CgPICR_020542 (Nucleoside diphosphate kinase) in Cricetulus griseus

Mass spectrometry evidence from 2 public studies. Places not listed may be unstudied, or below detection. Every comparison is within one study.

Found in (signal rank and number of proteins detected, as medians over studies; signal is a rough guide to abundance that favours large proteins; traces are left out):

  V79 cells [no. 540 of 2200 (1 study)]
  CHO cells [no. 750 of 1200 (1 study)]

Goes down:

  concentrated feed (hyperosmolality) vs control medium addition, day 8 [CHO DP-12 cells in fed-batch suspension culture, day 8]: quantified only in control day 8 (n=4)